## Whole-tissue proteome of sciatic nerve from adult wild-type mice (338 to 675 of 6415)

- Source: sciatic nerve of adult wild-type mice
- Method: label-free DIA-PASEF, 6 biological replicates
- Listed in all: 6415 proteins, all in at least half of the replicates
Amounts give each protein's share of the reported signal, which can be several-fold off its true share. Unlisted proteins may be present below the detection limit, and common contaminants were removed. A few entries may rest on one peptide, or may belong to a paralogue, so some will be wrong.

| gene name | protein id | name | amount (%) |
| --- | --- | --- | --- |
| Dusp15 | Q8R4V2 | Dual specificity protein phosphatase 15 | 0.053 |
| Tgfbi | P82198 | Transforming growth factor-beta-induced protein ig-h3 | 0.053 |
| Tln1 | P26039 | Talin-1 | 0.053 |
| Fga | E9PV24 | Fibrinogen alpha chain | 0.053 |
| Atp6v1b2 | P62814 | V-type proton ATPase subunit B, brain isoform | 0.053 |
| Atp5pb | Q9CQQ7 | ATP synthase peripheral stalk subunit b, mitochondrial | 0.053 |
| Ighg | P01863 | Ig gamma-2A chain C region, A allele | 0.052 |
| Cox4i1 | P19783 | Cytochrome c oxidase subunit 4 isoform 1, mitochondrial | 0.052 |
| Dag1 | Q62165 | Dystroglycan 1 | 0.052 |
| Fmod | P50608 | Fibromodulin | 0.052 |
| Pgd | Q9DCD0 | 6-phosphogluconate dehydrogenase, decarboxylating | 0.052 |
| Slc16a1 | P53986 | Monocarboxylate transporter 1 | 0.052 |
| Tgm2 | P21981 | Protein-glutamine gamma-glutamyltransferase 2 | 0.052 |
| Cyb5a | P56395 | Cytochrome b5 | 0.052 |
| Sumo2 | P61957 | Small ubiquitin-related modifier 2 | 0.052 |
| Apoa4 | P06728 | Apolipoprotein A-IV | 0.051 |
| Cp | Q61147 | Ceruloplasmin | 0.051 |
| Hras/Kras/Nras | Q61411 | GTPase HRas | 0.051 |
| Mcpt4 | P21812 | Mast cell protease 4 | 0.051 |
| Cavin3 | Q91VJ2 | Caveolae-associated protein 3 | 0.051 |
| Cfh | P06909 | Complement factor H | 0.051 |
| Capn2 | O08529 | Calpain-2 catalytic subunit | 0.05 |
| Atp1a3 | Q6PIC6 | Sodium/potassium-transporting ATPase subunit alpha-3 | 0.05 |
| Emilin3 | P59900 | EMILIN-3 | 0.05 |
| Rab1b | Q9D1G1 | Ras-related protein Rab-1B | 0.05 |
| Septin7 | O55131 | Septin-7 | 0.05 |
| Stip1 | Q60864 | Stress-induced-phosphoprotein 1 | 0.05 |
| Cycs | P62897 | Cytochrome c, somatic | 0.048 |
| Rab7a | P51150 | Ras-related protein Rab-7a | 0.048 |
| Etfb | Q9DCW4 | Electron transfer flavoprotein subunit beta | 0.048 |
| Mtco2 | P00405 | Cytochrome c oxidase subunit 2 | 0.048 |
| Tpt1 | P63028 | Translationally-controlled tumor protein | 0.048 |
| Nudt3 | Q9JI46 | Diphosphoinositol polyphosphate phosphohydrolase 1 | 0.048 |
| Fgb | Q8K0E8 | Fibrinogen beta chain | 0.047 |
| Kpnb1 | P70168 | Importin subunit beta-1 | 0.047 |
| P4hb | P09103 | Protein disulfide-isomerase | 0.047 |
| Idh1 | O88844 | Isocitrate dehydrogenase [NADP] cytoplasmic | 0.047 |
| Otub1 | Q7TQI3 | Ubiquitin thioesterase OTUB1 | 0.047 |
| F13a1 | Q8BH61 | Coagulation factor XIII A chain | 0.047 |
| Apod | P51910 | Apolipoprotein D | 0.047 |
| Aldh6a1 | Q9EQ20 | Methylmalonate-semialdehyde/malonate-semialdehyde dehydrogenase [acylating], mitochondrial | 0.047 |
| Tagln | P37804 | Transgelin | 0.047 |
| Igkc | P01837 | Immunoglobulin kappa constant | 0.047 |
| Lima1 | Q9ERG0 | LIM domain and actin-binding protein 1 | 0.047 |
| Flna | Q8BTM8 | Filamin-A | 0.047 |
| Plekha4 | Q8VC98 | Pleckstrin homology domain-containing family A member 4 | 0.046 |
| S100b | P50114 | Protein S100-B | 0.046 |
| Rufy3 | Q9D394 | Protein RUFY3 | 0.046 |
| Pafah1b1 | P63005 | Platelet-activating factor acetylhydrolase IB subunit beta | 0.046 |
| Cfl2 | P45591 | Cofilin-2 | 0.046 |
| Endod1 | Q8C522 | Endonuclease domain-containing 1 protein | 0.046 |
| Hsd17b10 | O08756 | 3-hydroxyacyl-CoA dehydrogenase type-2 | 0.046 |
| Mapk1 | P63085 | Mitogen-activated protein kinase 1 | 0.046 |
| Aspa | Q8R3P0 | Aspartoacylase | 0.045 |
| Usp5 | P56399 | Ubiquitin carboxyl-terminal hydrolase 5 | 0.045 |
| Pzp | Q61838 | Pregnancy zone protein | 0.045 |
| Myh10/Myh9 | Q61879 | Myosin-10 | 0.045 |
| Gnai1/Gnai2/Gnai3 | B2RSH2 | Guanine nucleotide-binding protein G(i) subunit alpha-1 | 0.045 |
| Add1 | Q9QYC0 | Alpha-adducin | 0.045 |
| Septin11/Septin6/Septin8 | Q8C1B7 | Septin-11 | 0.045 |
| Ighg1 | Ighg1 |  | 0.044 |
| Txnl1 | Q8CDN6 | Thioredoxin-like protein 1 | 0.044 |
| Hnrnpk | P61979 | Heterogeneous nuclear ribonucleoprotein K | 0.044 |
| Serpinc1 | P32261 | Antithrombin-III | 0.044 |
| Myh8 | P13542 | Myosin-8 | 0.044 |
| Asrgl1 | Q8C0M9 | Isoaspartyl peptidase/L-asparaginase | 0.044 |
| Gnai3 | Q9DC51 | Guanine nucleotide-binding protein G(i) subunit alpha-3 | 0.044 |
| Fbxo2 | Q80UW2 | F-box only protein 2 | 0.044 |
| Arl8a/Arl8b | Q8VEH3 | ADP-ribosylation factor-like protein 8A | 0.043 |
| Nme2 | Q01768 | Nucleoside diphosphate kinase B | 0.043 |
| Nutf2 | P61971 | Nuclear transport factor 2 | 0.043 |
| Rtn3 | Q9ES97 | Reticulon-3 | 0.043 |
| Atp5f1c | Q91VR2 | ATP synthase F(1) complex subunit gamma, mitochondrial | 0.043 |
| Tnni2 | P13412 | Troponin I, fast skeletal muscle | 0.043 |
| Cmpk1 | Q9DBP5 | UMP-CMP kinase | 0.043 |
| Atp5po | Q9DB20 | ATP synthase peripheral stalk subunit OSCP, mitochondrial | 0.043 |
| Atp1b3 | P97370 | Sodium/potassium-transporting ATPase subunit beta-3 | 0.043 |
| Ndufa4 | Q62425 | Cytochrome c oxidase subunit NDUFA4 | 0.043 |
| Ostf1 | Q62422 | Osteoclast-stimulating factor 1 | 0.043 |
| Calb2 | Q08331 | Calretinin | 0.043 |
| Cma1 | P21844 | Chymase | 0.043 |
| Cpa3 | P15089 | Mast cell carboxypeptidase A | 0.042 |
| Fbln5 | Q9WVH9 | Fibulin-5 | 0.042 |
| Map1a | Q9QYR6 | Microtubule-associated protein 1A | 0.042 |
| Eef2 | P58252 | Elongation factor 2 | 0.042 |
| Pcmt1 | P23506 | Protein-L-isoaspartate(D-aspartate) O-methyltransferase | 0.042 |
| Dbi | P31786 | Acyl-CoA-binding protein | 0.042 |
| Fgg | Q8VCM7 | Fibrinogen gamma chain | 0.042 |
| Rps3 | P62908 | Small ribosomal subunit protein uS3 | 0.042 |
| Phb2 | O35129 | Prohibitin-2 | 0.042 |
| Flnb | Q80X90 | Filamin-B | 0.042 |
| Ppib | P24369 | Peptidyl-prolyl cis-trans isomerase B | 0.041 |
| Rplp2 | P99027 | Large ribosomal subunit protein P2 | 0.041 |
| Ola1 | Q9CZ30 | Obg-like ATPase 1 | 0.041 |
| Serpinb1a | Q9D154 | Leukocyte elastase inhibitor A | 0.041 |
| Rps25 | P62852 | Small ribosomal subunit protein eS25 | 0.041 |
| Glul | P15105 | Glutamine synthetase | 0.041 |
| Gc | P21614 | Vitamin D-binding protein | 0.041 |
| Hadha | Q8BMS1 | Trifunctional enzyme subunit alpha, mitochondrial | 0.041 |
| Hadh | Q61425 | Hydroxyacyl-coenzyme A dehydrogenase, mitochondrial | 0.041 |
| Col5a1 | O88207 | Collagen alpha-1(V) chain | 0.041 |
| Casq1 | O09165 | Calsequestrin-1 | 0.041 |
| Gpx1 | P11352 | Glutathione peroxidase 1 | 0.041 |
| Eef1a2 | P62631 | Elongation factor 1-alpha 2 | 0.041 |
| Rab3a | P63011 | Ras-related protein Rab-3A | 0.04 |
| Qdpr | Q8BVI4 | Dihydropteridine reductase | 0.04 |
| Glo1 | Q9CPU0 | Lactoylglutathione lyase | 0.04 |
| Wdr1 | O88342 | WD repeat-containing protein 1 | 0.04 |
| Hk1 | P17710 | Hexokinase-1 | 0.04 |
| Atp5pd | Q9DCX2 | ATP synthase peripheral stalk subunit d, mitochondrial | 0.04 |
| Pfkl/Pfkp | P12382 | ATP-dependent 6-phosphofructokinase, liver type | 0.04 |
| Atxn10 | P28658 | Ataxin-10 | 0.04 |
| St13 | Q99L47 | Hsc70-interacting protein | 0.04 |
| Asb6 | Q91ZU1 | Ankyrin repeat and SOCS box protein 6 | 0.039 |
| Anpep | P97449 | Aminopeptidase N | 0.039 |
| Kif5a/Kif5b/Kif5c | P33175 | Kinesin heavy chain isoform 5A | 0.039 |
| Arpc4 | P59999 | Actin-related protein 2/3 complex subunit 4 | 0.039 |
| Cda | P56389 | Cytidine deaminase | 0.039 |
| Rras/Rras2 | P10833 | Ras-related protein R-Ras | 0.039 |
| Cct8 | P42932 | T-complex protein 1 subunit theta | 0.039 |
| Rab2a | P53994 | Ras-related protein Rab-2A | 0.039 |
| Capza1/Capza2 | P47753 | F-actin-capping protein subunit alpha-1 | 0.039 |
| Ube2v1/Ube2v2 | Q9CZY3 | Ubiquitin-conjugating enzyme E2 variant 1 | 0.039 |
| Epdr1 | Q99M71 | Mammalian ependymin-related protein 1 | 0.038 |
| Ldb3 | Q9JKS4 | LIM domain-binding protein 3 | 0.038 |
| Akap12 | Q9WTQ5 | A-kinase anchor protein 12 | 0.038 |
| Hadhb | Q99JY0 | Trifunctional enzyme subunit beta, mitochondrial | 0.038 |
| Rps8 | P62242 | Small ribosomal subunit protein eS8 | 0.038 |
| Tagln2/Tagln3 | Q9WVA4 | Transgelin-2 | 0.038 |
| Dnm1/Dnm2/Dnm3 | P39053 | Dynamin-1 | 0.038 |
| Acyp2 | P56375 | Acylphosphatase-2 | 0.038 |
| Pls3 | Q99K51 | Plastin-3 | 0.038 |
| Blvrb | Q923D2 | Flavin reductase (NADPH) | 0.038 |
| Pitpna | P53810 | Phosphatidylinositol transfer protein alpha isoform | 0.038 |
| C3 | P01027 | Complement C3 | 0.038 |
| Atp5mf | P56135 | ATP synthase F(0) complex subunit f, mitochondrial | 0.038 |
| Dctn2 | Q99KJ8 | Dynactin subunit 2 | 0.037 |
| H2az1/H2az2 | P0C0S6 | Histone H2A.Z | 0.037 |
| Ca2 | P00920 | Carbonic anhydrase 2 | 0.037 |
| Dync1h1 | Q9JHU4 | Cytoplasmic dynein 1 heavy chain 1 | 0.037 |
| Tax1bp3 | Q9DBG9 | Tax1-binding protein 3 | 0.037 |
| Gnas | Gnas |  | 0.037 |
| Gars1 | Q9CZD3 | Glycine--tRNA ligase | 0.037 |
| Eppk1/Plec | Q8R0W0 | Epiplakin | 0.037 |
| Faim | Q9WUD8 | Fas apoptotic inhibitory molecule 1 | 0.037 |
| Atp6v1e1 | P50518 | V-type proton ATPase subunit E 1 | 0.036 |
| Slc25a1 | Q8JZU2 | Tricarboxylate transport protein, mitochondrial | 0.036 |
| Hspa4 | Q61316 | Heat shock 70 kDa protein 4 | 0.036 |
| S100a4 | P07091 | Protein S100-A4 | 0.036 |
| Ube2l3 | P68037 | Ubiquitin-conjugating enzyme E2 L3 | 0.036 |
| Fh | P97807 | Fumarate hydratase, mitochondrial | 0.036 |
| Sfxn3 | Q91V61 | Sideroflexin-3 | 0.036 |
| Nsfl1c | Q9CZ44 | NSFL1 cofactor p47 | 0.036 |
| Rpl13 | P47963 | Large ribosomal subunit protein eL13 | 0.036 |
| Impa1 | O55023 | Inositol monophosphatase 1 | 0.036 |
| Ndufa13 | Q9ERS2 | NADH dehydrogenase [ubiquinone] 1 alpha subcomplex subunit 13 | 0.036 |
| Gstm7 | Q80W21 | Glutathione S-transferase Mu 7 | 0.036 |
| Psma5 | Q9Z2U1 | Proteasome subunit alpha type-5 | 0.036 |
| Capzb | P47757 | F-actin-capping protein subunit beta | 0.035 |
| Cpne6 | Q9Z140 | Copine-6 | 0.035 |
| Ppp3ca | P63328 | Protein phosphatase 3 catalytic subunit alpha | 0.035 |
| Cdc42 | P60766 | Cell division control protein 42 homolog | 0.035 |
| Actr1a/Actr1b | P61164 | Alpha-centractin | 0.035 |
| Susd2 | Q9DBX3 | Sushi domain-containing protein 2 | 0.035 |
| Pgp | Q8CHP8 | Glycerol-3-phosphate phosphatase | 0.035 |
| Esd | Q9R0P3 | S-formylglutathione hydrolase | 0.035 |
| Pc | Q05920 | Pyruvate carboxylase, mitochondrial | 0.035 |
| Mup17/Mup2 | B5X0G2 | Major urinary protein 17 | 0.035 |
| Rpl31 | P62900 | Large ribosomal subunit protein eL31 | 0.035 |
| B2m | P01887 | Beta-2-microglobulin | 0.035 |
| Ehd4 | Q9EQP2 | EH domain-containing protein 4 | 0.034 |
| Col14a1 | Q80X19 | Collagen alpha-1(XIV) chain | 0.034 |
| Hmgb1 | P63158 | High mobility group protein B1 | 0.034 |
| Prdx4 | O08807 | Peroxiredoxin-4 | 0.034 |
| Gjc3 | Q921C1 | Gap junction gamma-3 protein | 0.034 |
| Pcbp1 | P60335 | Poly(rC)-binding protein 1 | 0.034 |
| Sh3bgrl | Q9JJU8 | Adapter Sh3bgrl | 0.034 |
| Prdx3 | P20108 | Thioredoxin-dependent peroxide reductase, mitochondrial | 0.034 |
| Ppp1cb | P62141 | Serine/threonine-protein phosphatase PP1-beta catalytic subunit | 0.034 |
| Sucla2 | Q9Z2I9 | Succinate--CoA ligase [ADP-forming] subunit beta, mitochondrial | 0.034 |
| Fgf1 | P61148 | Fibroblast growth factor 1 | 0.034 |
| Atp2a3 | Q64518 | Sarcoplasmic/endoplasmic reticulum calcium ATPase 3 | 0.034 |
| Rab5a/Rab5b/Rab5c | Q9CQD1 | Ras-related protein Rab-5A | 0.034 |
| Phyhipl | Q8BGT8 | Phytanoyl-CoA hydroxylase-interacting protein-like | 0.033 |
| Cd81 | P35762 | CD81 antigen | 0.033 |
| Gltp | Q9JL62 | Glycolipid transfer protein | 0.033 |
| Aldh9a1 | Q9JLJ2 | 4-trimethylaminobutyraldehyde dehydrogenase | 0.033 |
| Rpl19 | P84099 | Large ribosomal subunit protein eL19 | 0.033 |
| Mtpn | P62774 | Myotrophin | 0.033 |
| Ilk | O55222 | Scaffold protein ILK | 0.033 |
| Add3 | Q9QYB5 | Gamma-adducin | 0.033 |
| Acadm | P45952 | Medium-chain specific acyl-CoA dehydrogenase, mitochondrial | 0.033 |
| Gpx3 | P46412 | Glutathione peroxidase 3 | 0.033 |
| Dusp3 | Q9D7X3 | Dual specificity protein phosphatase 3 | 0.033 |
| Eif4a1/Eif4a2 | P60843 | Eukaryotic initiation factor 4A-I | 0.033 |
| Wars1 | P32921 | Tryptophan--tRNA ligase, cytoplasmic | 0.032 |
| Ablim1 | Q8K4G5 | Actin-binding LIM protein 1 | 0.032 |
| Reep5 | Q60870 | Receptor expression-enhancing protein 5 | 0.032 |
| Rps3a | P97351 | Small ribosomal subunit protein eS1 | 0.032 |
| Tufm | Q8BFR5 | Elongation factor Tu, mitochondrial | 0.032 |
| Sord | Q64442 | Sorbitol dehydrogenase | 0.032 |
| Psma1 | Q9R1P4 | Proteasome subunit alpha type-1 | 0.032 |
| Ugp2 | Q91ZJ5 | UTP--glucose-1-phosphate uridylyltransferase | 0.032 |
| Pals2 | Q9JLB0 | Protein PALS2 | 0.032 |
| Ogdh | Q60597 | 2-oxoglutarate dehydrogenase complex component E1 | 0.032 |
| Rps6 | P62754 | Small ribosomal subunit protein eS6 | 0.032 |
| Myoz1 | Q9JK37 | Myozenin-1 | 0.032 |
| Scrn1 | Q9CZC8 | Secernin-1 | 0.032 |
| Dlst | Q9D2G2 | Dihydrolipoyllysine-residue succinyltransferase component of 2-oxoglutarate dehydrogenase complex, mitochondrial | 0.032 |
| Arpc1b | Q9WV32 | Actin-related protein 2/3 complex subunit 1B | 0.031 |
| Cotl1 | Q9CQI6 | Coactosin-like protein | 0.031 |
| Eef1d | P57776 | Elongation factor 1-delta | 0.031 |
| Srrm1 | Q52KI8 | Serine/arginine repetitive matrix protein 1 | 0.031 |
| Pea15 | Q62048 | Astrocytic phosphoprotein PEA-15 | 0.031 |
| Avil | O88398 | Advillin | 0.031 |
| Psmb6 | Q60692 | Proteasome subunit beta type-6 | 0.031 |
| Cct3 | P80318 | T-complex protein 1 subunit gamma | 0.031 |
| Septin9 | Q80UG5 | Septin-9 | 0.031 |
| Fn1 | P11276 | Fibronectin | 0.031 |
| Tns2/Tns3 | Q8CGB6 | Tensin-2 | 0.031 |
| Cnn3 | Q9DAW9 | Calponin-3 | 0.031 |
| Spr | Q64105 | Sepiapterin reductase | 0.031 |
| Gatd3a | Gatd3a |  | 0.031 |
| Zyx | Q62523 | Zyxin | 0.031 |
| Aldh4a1 | Q8CHT0 | Delta-1-pyrroline-5-carboxylate dehydrogenase, mitochondrial | 0.031 |
| Ighm | P01872 | Immunoglobulin heavy constant mu | 0.031 |
| Selenbp1 | P17563 | Methanethiol oxidase | 0.03 |
| Slc44a1 | Q6X893 | Choline transporter-like protein 1 | 0.03 |
| Srl | Q7TQ48 | Sarcalumenin | 0.03 |
| Cat | P24270 | Catalase | 0.03 |
| Cldn19 | Q9ET38 | Claudin-19 | 0.03 |
| Eci1 | P42125 | Enoyl-CoA delta isomerase 1, mitochondrial | 0.03 |
| Rsu1 | Q01730 | Ras suppressor protein 1 | 0.03 |
| Fdps | Q920E5 | Farnesyl pyrophosphate synthase | 0.03 |
| Hsd17b11 | Q9EQ06 | Estradiol 17-beta-dehydrogenase 11 | 0.03 |
| Cbr1 | P48758 | Carbonyl reductase [NADPH] 1 | 0.03 |
| Nt5c3a | Q9D020 | Cytosolic 5'-nucleotidase 3A | 0.03 |
| Slc25a12 | Q8BH59 | Electrogenic aspartate/glutamate antiporter SLC25A12, mitochondrial | 0.03 |
| Acad10 | Q8K370 | Acyl-CoA dehydrogenase family member 10 | 0.03 |
| Rnf216 | P58283 | E3 ubiquitin-protein ligase RNF216 | 0.03 |
| Skp1 | Q9WTX5 | S-phase kinase-associated protein 1 | 0.03 |
| Psma7 | Q9Z2U0 | Proteasome subunit alpha type-7 | 0.03 |
| Hrg | Q9ESB3 | Histidine-rich glycoprotein | 0.03 |
| Cct4 | P80315 | T-complex protein 1 subunit delta | 0.03 |
| Rpl22 | P67984 | Large ribosomal subunit protein eL22 | 0.029 |
| Rtcb | Q99LF4 | RNA-splicing ligase RtcB homolog | 0.029 |
| Synm | Q70IV5 | Synemin | 0.029 |
| Ndufa8 | Q9DCJ5 | NADH dehydrogenase [ubiquinone] 1 alpha subcomplex subunit 8 | 0.029 |
| Acp1 | Q9D358 | Low molecular weight phosphotyrosine protein phosphatase | 0.029 |
| Nap1l1/Nap1l4 | P28656 | Nucleosome assembly protein 1-like 1 | 0.029 |
| Bpnt1 | Q9Z0S1 | 3'(2'),5'-bisphosphate nucleotidase 1 | 0.029 |
| Ndufs1 | Q91VD9 | NADH-ubiquinone oxidoreductase 75 kDa subunit, mitochondrial | 0.029 |
| Calu | O35887 | Calumenin | 0.029 |
| Smoc2 | Q8CD91 | SPARC-related modular calcium-binding protein 2 | 0.029 |
| Rap1b | Q99JI6 | Ras-related protein Rap-1b | 0.029 |
| Snta1 | Q61234 | Alpha-1-syntrophin | 0.029 |
| Abhd4 | Q8VD66 | (Lyso)-N-acylphosphatidylethanolamine lipase | 0.029 |
| Ak3 | Q9WTP7 | GTP:AMP phosphotransferase AK3, mitochondrial | 0.029 |
| Sirt2 | Q8VDQ8 | NAD-dependent protein deacetylase sirtuin-2 | 0.029 |
| Hp1bp3 | Q3TEA8 | Heterochromatin protein 1-binding protein 3 | 0.029 |
| Rps2 | P25444 | Small ribosomal subunit protein uS5 | 0.029 |
| Mapt | P10637 | Microtubule-associated protein tau | 0.029 |
| Acsl1 | P41216 | Long-chain-fatty-acid--CoA ligase 1 | 0.029 |
| Tagln3 | Q9R1Q8 | Transgelin-3 | 0.029 |
| Afm | O89020 | Afamin | 0.029 |
| Atp5me | Q06185 | ATP synthase F(0) complex subunit e, mitochondrial | 0.029 |
| Orm1 | Q60590 | Alpha-1-acid glycoprotein 1 | 0.029 |
| Col12a1 | Q60847 | Collagen alpha-1(XII) chain | 0.029 |
| Galk2 | Q68FH4 | N-acetylgalactosamine kinase | 0.028 |
| Idh2 | P54071 | Isocitrate dehydrogenase [NADP], mitochondrial | 0.028 |
| Psmc2 | P46471 | 26S proteasome regulatory subunit 7 | 0.028 |
| Fam234a | Q8C0Z1 | Protein FAM234A | 0.028 |
| Hprt1 | P00493 | Hypoxanthine-guanine phosphoribosyltransferase | 0.028 |
| Ppa1 | Q9D819 | Inorganic pyrophosphatase | 0.028 |
| Col18a1 | P39061 | Collagen alpha-1(XVIII) chain | 0.028 |
| Lasp1 | Q61792 | LIM and SH3 domain protein 1 | 0.028 |
| Slc44a2 | Q8BY89 | Choline transporter-like protein 2 | 0.028 |
| Lta4h | P24527 | Leukotriene A-4 hydrolase | 0.028 |
| Tbcb | Q9D1E6 | Tubulin-folding cofactor B | 0.028 |
| Cavin2 | Q63918 | Caveolae-associated protein 2 | 0.028 |
| Rida | P52760 | 2-iminobutanoate/2-iminopropanoate deaminase | 0.028 |
| Niban2 | Q8R1F1 | Protein Niban 2 | 0.028 |
| Cct2 | P80314 | T-complex protein 1 subunit beta | 0.028 |
| Rack1 | P68040 | Small ribosomal subunit protein RACK1 | 0.028 |
| Snx6 | Q6P8X1 | Sorting nexin-6 | 0.028 |
| Actn2 | Q9JI91 | Alpha-actinin-2 | 0.027 |
| Hars1 | Q61035 | Histidine--tRNA ligase, cytoplasmic | 0.027 |
| Cisd1 | Q91WS0 | CDGSH iron-sulfur domain-containing protein 1 | 0.027 |
| Chmp4b | Q9D8B3 | Charged multivesicular body protein 4b | 0.027 |
| Sipa1l3 | G3X9J0 | Signal-induced proliferation-associated 1-like protein 3 | 0.027 |
| Anxa7 | Q07076 | Annexin A7 | 0.027 |
| Pdia6 | Q922R8 | Protein disulfide-isomerase A6 | 0.027 |
| Lamp1 | P11438 | Lysosome-associated membrane glycoprotein 1 | 0.027 |
| Clasp1 | Q80TV8 | CLIP-associating protein 1 | 0.027 |
| Nipsnap2 | O55126 | Protein NipSnap homolog 2 | 0.027 |
| Hnrnpd | Q60668 | Heterogeneous nuclear ribonucleoprotein D0 | 0.027 |
| Prkca | P20444 | Protein kinase C alpha type | 0.027 |
| Rpl10a | P53026 | Large ribosomal subunit protein uL1 | 0.027 |
| Ap2m1 | P84091 | AP-2 complex subunit mu | 0.027 |
| H1-3 | P43277 | Histone H1.3 | 0.027 |
| Rab6a/Rab6b | P35279 | Ras-related protein Rab-6A | 0.027 |
| Gmps | Q3THK7 | GMP synthase [glutamine-hydrolyzing] | 0.027 |
| Snca/Sncb | O55042 | Alpha-synuclein | 0.027 |
| Cd36 | Q08857 | Platelet glycoprotein 4 | 0.027 |
| Sars1 | P26638 | Serine--tRNA ligase, cytoplasmic | 0.027 |
| Vps35 | Q9EQH3 | Vacuolar protein sorting-associated protein 35 | 0.027 |
| Sgce | O70258 | Epsilon-sarcoglycan | 0.027 |
| Aars1 | Q8BGQ7 | Alanine--tRNA ligase, cytoplasmic | 0.027 |
| Ap2b1 | Q9DBG3 | AP-2 complex subunit beta | 0.026 |
| Sorbs1 | Q62417 | Sorbin and SH3 domain-containing protein 1 | 0.026 |
| Capza2 | P47754 | F-actin-capping protein subunit alpha-2 | 0.026 |
| Hspa9 | P38647 | Stress-70 protein, mitochondrial | 0.026 |
| Hspa1a/Hspa1b | Q61696 | Heat shock 70 kDa protein 1A | 0.026 |
| Cobll1 | Q3UMF0 | Cordon-bleu protein-like 1 | 0.026 |
| Gatm | Q9D964 | Glycine amidinotransferase, mitochondrial | 0.026 |
| Uqcrfs1 | Q9CR68 | Cytochrome b-c1 complex subunit Rieske, mitochondrial | 0.026 |
| Pfkp | Q9WUA3 | ATP-dependent 6-phosphofructokinase, platelet type | 0.026 |
| Sgcd | P82347 | Delta-sarcoglycan | 0.026 |
| Gyg1 | Q9R062 | Glycogenin-1 | 0.026 |
| Mme | Q61391 | Neprilysin | 0.026 |
| Vti1b | O88384 | Vesicle transport through interaction with t-SNAREs homolog 1B | 0.026 |
| Clu | Q06890 | Clusterin | 0.026 |
| Psmb1 | O09061 | Proteasome subunit beta type-1 | 0.026 |
| Nes | Q6P5H2 | Nestin | 0.026 |
| Gnb2 | P62880 | Guanine nucleotide-binding protein G(I)/G(S)/G(T) subunit beta-2 | 0.026 |
| Psmd1 | Q3TXS7 | 26S proteasome non-ATPase regulatory subunit 1 | 0.026 |
| Fyn/Yes1 | P39688 | Tyrosine-protein kinase Fyn | 0.026 |
| Uaca | Q8CGB3 | Uveal autoantigen with coiled-coil domains and ankyrin repeats | 0.026 |
| Ndufs3 | Q9DCT2 | NADH dehydrogenase [ubiquinone] iron-sulfur protein 3, mitochondrial | 0.026 |
| Rplp0 | P14869 | Large ribosomal subunit protein uL10 | 0.026 |
| Rps9 | Q6ZWN5 | Small ribosomal subunit protein uS4 | 0.026 |
| Hmgcs2 | P54869 | Hydroxymethylglutaryl-CoA synthase, mitochondrial | 0.026 |
| Map2k1/Map2k2 | P31938 | Dual specificity mitogen-activated protein kinase kinase 1 | 0.026 |
| Lmnb1 | P14733 | Lamin-B1 | 0.026 |
| Pdxk | Q8K183 | Pyridoxal kinase | 0.026 |
| Ncam1 | P13595 | Neural cell adhesion molecule 1 | 0.025 |
| Myl3 | P09542 | Myosin light chain 3 | 0.025 |
| Mlec | Q6ZQI3 | Malectin | 0.025 |